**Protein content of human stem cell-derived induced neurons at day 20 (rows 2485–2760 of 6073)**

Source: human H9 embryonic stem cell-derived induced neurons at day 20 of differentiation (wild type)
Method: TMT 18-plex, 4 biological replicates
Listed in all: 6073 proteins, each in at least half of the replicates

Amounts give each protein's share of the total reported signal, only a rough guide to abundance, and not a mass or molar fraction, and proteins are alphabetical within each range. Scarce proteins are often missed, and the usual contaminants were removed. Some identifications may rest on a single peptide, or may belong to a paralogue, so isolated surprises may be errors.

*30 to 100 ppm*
Gene	Description
ABCA3	Phospholipid-transporting ATPase ABCA3
ABCD3	ATP-binding cassette sub-family D member 3
ACADS	Short-chain specific acyl-CoA dehydrogenase, mitochondrial
ACP2	Lysosomal acid phosphatase
ACVR1	Activin receptor type-1
ACY1	Aminoacylase-1
ADCY5	Adenylate cyclase type 5
AKAP8	A-kinase anchor protein 8
ANAPC1	Anaphase-promoting complex subunit 1
ANKHD1	Ankyrin repeat and KH domain-containing protein 1
ANKRD17	Ankyrin repeat domain-containing protein 17
ANKS1A	Ankyrin repeat and SAM domain-containing protein 1A
ANP32A	Acidic leucine-rich nuclear phosphoprotein 32 family member A
AP3M2	AP-3 complex subunit mu-2
APEH	Acylamino-acid-releasing enzyme
ARHGEF1	Rho guanine nucleotide exchange factor 1
ARID2	AT-rich interactive domain-containing protein 2
ARMCX3	Armadillo repeat-containing X-linked protein 3
ARPC5L	Actin-related protein 2/3 complex subunit 5-like protein
ARRB2	Beta-arrestin-2
ATAD3A	ATPase family AAA domain-containing protein 3A
ATG2B	Autophagy-related protein 2 homolog B
ATOX1	Copper transport protein ATOX1
ATP11A	Phospholipid-transporting ATPase IH
ATP11C	Phospholipid-transporting ATPase IG
AVL9	Late secretory pathway protein AVL9 homolog
BCAM	Basal cell adhesion molecule
BOD1	Biorientation of chromosomes in cell division protein 1
BOD1L1	Biorientation of chromosomes in cell division protein 1-like 1
BPNT2	Golgi-resident adenosine 3',5'-bisphosphate 3'-phosphatase
BRD4	Bromodomain-containing protein 4
CACNB1	Voltage-dependent L-type calcium channel subunit beta-1
CACYBP	Calcyclin-binding protein
CADM4	Cell adhesion molecule 4
CAPZA2	F-actin-capping protein subunit alpha-2
CASP3	Caspase-3
CBFB	Core-binding factor subunit beta
CCDC47	PAT complex subunit CCDC47
CCDC88B	Coiled-coil domain-containing protein 88B
CDH6	Cadherin-6
CDK4	Cyclin-dependent kinase 4
CDS2	Phosphatidate cytidylyltransferase 2
CHM	Rab proteins geranylgeranyltransferase component A 1
CHMP2B	Charged multivesicular body protein 2b
CHMP3	Charged multivesicular body protein 3
CLCC1	Chloride channel CLIC-like protein 1
CLTA	Clathrin light chain A
CMSS1	Protein CMSS1
CNOT10	CCR4-NOT transcription complex subunit 10
COG1	Conserved oligomeric Golgi complex subunit 1
COPS7B	COP9 signalosome complex subunit 7b
COPZ1	Coatomer subunit zeta-1
CPEB4	Cytoplasmic polyadenylation element-binding protein 4
CPLX1	Complexin-1
DCAF1	DDB1- and CUL4-associated factor 1
DDX47	Probable ATP-dependent RNA helicase DDX47
DHPS	Deoxyhypusine synthase
DIDO1	Death-inducer obliterator 1
DIS3L2	DIS3-like exonuclease 2
DISP2	Protein dispatched homolog 2
DLG1	Disks large homolog 1
DLG5	Disks large homolog 5
DNAJC2	DnaJ homolog subfamily C member 2
DRAP1	Dr1-associated corepressor
DYNC2H1	Cytoplasmic dynein 2 heavy chain 1
EFL1	Elongation factor-like GTPase 1
EFR3B	Protein EFR3 homolog B
EGFR	Epidermal growth factor receptor
EIF3M	Eukaryotic translation initiation factor 3 subunit M
ELMO2	B4DRL5_HUMAN Engulfment and cell motility protein 2
EXOC3	Exocyst complex component 3
FAM114A2	Protein FAM114A2
FAM136A	Protein FAM136A
FAM98B	Protein FAM98B
FAT1	Protocadherin Fat 1
FGD6	FYVE, RhoGEF and PH domain-containing protein 6
FHIP2A	FHF complex subunit HOOK interacting protein 2A
FUBP3	Far upstream element-binding protein 3
GAB2	GRB2-associated-binding protein 2
GDAP2	Ganglioside-induced differentiation-associated protein 2
GET4	Golgi to ER traffic protein 4 homolog
GIT1	ARF GTPase-activating protein GIT1
GLRX5	Glutaredoxin-related protein 5, mitochondrial
GMEB1	Glucocorticoid modulatory element-binding protein 1
GOLGA4	Golgin subfamily A member 4
GOLM1	Golgi membrane protein 1
GRAMD4	GRAM domain-containing protein 4
GSTM1	Glutathione S-transferase Mu 1
GTF2F1	General transcription factor IIF subunit 1
GUSB	Beta-glucuronidase
H6PD	GDH/6PGL endoplasmic bifunctional protein
HEBP2	Heme-binding protein 2
HK2	Hexokinase-2
HM13	Signal peptide peptidase
HSPA14	Heat shock 70 kDa protein 14
HSPA4L	Heat shock 70 kDa protein 4L
HYPK	Huntingtin-interacting protein K
IFT25	Intraflagellar transport protein 25 homolog
IGDCC3	Immunoglobulin superfamily DCC subclass member 3
IKBKG	NF-kappa-B essential modulator
IMPDH1	Inosine-5'-monophosphate dehydrogenase 1
ITCH	E3 ubiquitin-protein ligase Itchy homolog
ITPA	Inosine triphosphate pyrophosphatase
KATNAL1	Katanin p60 ATPase-containing subunit A-like 1
KBTBD11	Kelch repeat and BTB domain-containing protein 11
KDM5A	Lysine-specific demethylase 5A
LANCL2	LanC-like protein 2
LCMT1	Leucine carboxyl methyltransferase 1
LGALS3	Galectin-3
LIN28B	Protein lin-28 homolog B
LSM6	U6 snRNA-associated Sm-like protein LSm6
MAGI1	Membrane-associated guanylate kinase, WW and PDZ domain-containing protein 1
MAGI3	Membrane-associated guanylate kinase, WW and PDZ domain-containing protein 3
MAK16	Protein MAK16 homolog
MAP1LC3B2	Microtubule-associated protein 1 light chain 3 beta 2
MAP4K3	Mitogen-activated protein kinase kinase kinase kinase 3
MBD1	Methyl-CpG-binding domain protein 1
MCF2L	Guanine nucleotide exchange factor DBS
MCUR1	Mitochondrial calcium uniporter regulator 1
MDN1	Midasin
MED12	Mediator of RNA polymerase II transcription subunit 12
METTL26	Methyltransferase-like 26
MLXIP	MLX-interacting protein
MPP3	MAGUK p55 subfamily member 3
MRPL1	Large ribosomal subunit protein uL1m
MRPL37	Large ribosomal subunit protein mL37
MRPL46	Large ribosomal subunit protein mL46
MRPS26	Small ribosomal subunit protein mS26
MRPS27	Small ribosomal subunit protein mS27
MRPS31	Small ribosomal subunit protein mS31
MRPS7	Small ribosomal subunit protein uS7m
MRTFB	Myocardin-related transcription factor B
NACAD	NAC-alpha domain-containing protein 1
NAE1	NEDD8-activating enzyme E1 regulatory subunit
NAGLU	Alpha-N-acetylglucosaminidase
NAPA	Alpha-soluble NSF attachment protein
NBAS	NBAS subunit of NRZ tethering complex
NBEA	Neurobeachin
NDUFB8	NADH dehydrogenase [ubiquinone] 1 beta subcomplex subunit 8, mitochondrial
NDUFS4	NADH dehydrogenase [ubiquinone] iron-sulfur protein 4, mitochondrial
NEB	Nebulin
NEU1	Sialidase-1
NF1	Neurofibromin
NGDN	Neuroguidin
NIBAN2	Protein Niban 2
NMNAT1	Nicotinamide/nicotinic acid mononucleotide adenylyltransferase 1
NPC2	NPC intracellular cholesterol transporter 2
NSD3	Histone-lysine N-methyltransferase NSD3
NSUN5	28S rRNA (cytosine-C(5))-methyltransferase
NTMT1	N-terminal Xaa-Pro-Lys N-methyltransferase 1
NUDCD3	NudC domain-containing protein 3
NUDT3	Diphosphoinositol polyphosphate phosphohydrolase 1
OCRL	Inositol polyphosphate 5-phosphatase OCRL
OSBPL9	Oxysterol-binding protein-related protein 9
PAK5	Serine/threonine-protein kinase PAK 5
PANX1	Pannexin-1
PCDH17	Protocadherin-17
PCF11	Pre-mRNA cleavage complex 2 protein Pcf11
PDLIM5	PDZ and LIM domain protein 5
PEF1	Peflin
PGAM5	Serine/threonine-protein phosphatase PGAM5, mitochondrial
PGP	Glycerol-3-phosphate phosphatase
PHF14	PHD finger protein 14
PHF3	PHD finger protein 3
PIGS	GPI-anchor transamidase component PIGS
PIR	Pirin
PLGRKT	Plasminogen receptor (KT)
PLOD3	Multifunctional procollagen lysine hydroxylase and glycosyltransferase LH3
PLRG1	Pleiotropic regulator 1
PLXNA2	Plexin-A2
PLXNA4	Plexin-A4
PLXNB1	Plexin-B1
PMPCB	Mitochondrial-processing peptidase subunit beta
POLB	DNA polymerase beta
POU2F1	POU domain, class 2, transcription factor 1
PPAT	Amidophosphoribosyltransferase
PPFIA3	Liprin-alpha-3
PPIL1	Peptidyl-prolyl cis-trans isomerase-like 1
PPIP5K1	Inositol hexakisphosphate and diphosphoinositol-pentakisphosphate kinase 1
PPP1CA	Serine/threonine-protein phosphatase PP1-alpha catalytic subunit
PPP1CC	Serine/threonine-protein phosphatase PP1-gamma catalytic subunit
PPP1R1A	Protein phosphatase 1 regulatory subunit 1A
PPP3CA	Protein phosphatase 3 catalytic subunit alpha
PPP3CC	Serine/threonine-protein phosphatase 2B catalytic subunit gamma isoform
PRKX	cAMP-dependent protein kinase catalytic subunit PRKX
PRPSAP2	Phosphoribosyl pyrophosphate synthase-associated protein 2
PSMC2	26S proteasome regulatory subunit 7
PSME4	Proteasome activator complex subunit 4
PTPRD	Receptor-type tyrosine-protein phosphatase delta
PTRH2	Peptidyl-tRNA hydrolase 2, mitochondrial
PUDP	Pseudouridine-5'-phosphatase
PURA	Transcriptional activator protein Pur-alpha
PUS7	Pseudouridylate synthase 7 homolog
QRSL1	Glutamyl-tRNA(Gln) amidotransferase subunit A, mitochondrial
RABL6	Rab-like protein 6
RAF1	RAF proto-oncogene serine/threonine-protein kinase
RALBP1	RalA-binding protein 1
RALGAPA1	Ral GTPase-activating protein subunit alpha-1
RANGAP1	Ran GTPase-activating protein 1
RBM15	RNA-binding protein 15
RFC4	Replication factor C subunit 4
RNASEL	2-5A-dependent ribonuclease
RNF20	E3 ubiquitin-protein ligase BRE1A
RNF214	RING finger protein 214
RPL32	Large ribosomal subunit protein eL32
RPL37	Large ribosomal subunit protein eL37
RPLP2	Large ribosomal subunit protein P2
RPRD1A	Regulation of nuclear pre-mRNA domain-containing protein 1A
RPS13	Small ribosomal subunit protein uS15
RPS15	Small ribosomal subunit protein uS19
RPS20	Small ribosomal subunit protein uS10
RRM2B	Ribonucleoside-diphosphate reductase subunit M2 B
S100A13	Protein S100-A13
SBF2	Myotubularin-related protein 13
SCYL2	SCY1-like protein 2
SEC23B	Protein transport protein Sec23B
SEC24B	Protein transport protein Sec24B
SEC61A1	Protein transport protein Sec61 subunit alpha isoform 1
SEC61B	Protein transport protein Sec61 subunit beta
SEMA7A	Semaphorin-7A
SFSWAP	Splicing factor, suppressor of white-apricot homolog
SH3GL3	Endophilin-A3
SHD	SH2 domain-containing adapter protein D
SHOC2	Leucine-rich repeat protein SHOC-2
SHPK	Sedoheptulokinase
SKIC8	Superkiller complex protein 8
SLC25A4	ADP/ATP translocase 1
SMARCA1	SWI/SNF-related matrix-associated actin-dependent regulator of chromatin subfamily A member 1
SMC4	Structural maintenance of chromosomes protein 4
SMIM12	Small integral membrane protein 12
SNRPA1	U2 small nuclear ribonucleoprotein A'
SNRPB	Small nuclear ribonucleoprotein-associated proteins B and B'
SOX4	Transcription factor SOX-4
SRCIN1	SRC kinase signaling inhibitor 1
SRPRA	Signal recognition particle receptor subunit alpha
SRRM1	Serine/arginine repetitive matrix protein 1
SRSF7	Serine/arginine-rich splicing factor 7
SSBP1	Single-stranded DNA-binding protein, mitochondrial
STAM2	Signal transducing adapter molecule 2
STXBP5	Syntaxin-binding protein 5
SUGP1	SURP and G-patch domain-containing protein 1
SUSD2	Sushi domain-containing protein 2
TADA3	Transcriptional adapter 3
TCF12	Transcription factor 12
TFIP11	Tuftelin-interacting protein 11
THOC3	THO complex subunit 3
TIMM10	Mitochondrial import inner membrane translocase subunit Tim10
TMED5	Transmembrane emp24 domain-containing protein 5
TMEM192	Transmembrane protein 192
TMEM87A	Transmembrane protein 87A
TOR1A	Torsin-1A
TRAPPC9	Trafficking protein particle complex subunit 9
TRIM33	E3 ubiquitin-protein ligase TRIM33
TRIOBP	TRIO and F-actin-binding protein
TRMT5	tRNA (guanine(37)-N(1))-methyltransferase
TTL	Tubulin--tyrosine ligase
TUBB4B	Tubulin beta-4B chain
TXNDC5	Thioredoxin domain-containing protein 5
UBE2G1	Ubiquitin-conjugating enzyme E2 G1
UNC13A	F8W059_HUMAN Protein unc-13 homolog A
UNC45A	Protein unc-45 homolog A
USP19	Ubiquitin carboxyl-terminal hydrolase 19
UTP6	U3 small nucleolar RNA-associated protein 6 homolog
VPS41	Vacuolar protein sorting-associated protein 41 homolog
VPS45	Vacuolar protein sorting-associated protein 45
VPS51	Vacuolar protein sorting-associated protein 51 homolog
VPS52	Vacuolar protein sorting-associated protein 52 homolog
WASHC4	WASH complex subunit 4
WDR3	WD repeat-containing protein 3
WNK1	Serine/threonine-protein kinase WNK1
YTHDF1	YTH domain-containing family protein 1
ZC3H11A	Zinc finger CCCH domain-containing protein 11A
ZNF609	Zinc finger protein 609
ZNFX1	NFX1-type zinc finger-containing protein 1
ZPR1	Zinc finger protein ZPR1
ZW10	Centromere/kinetochore protein zw10 homolog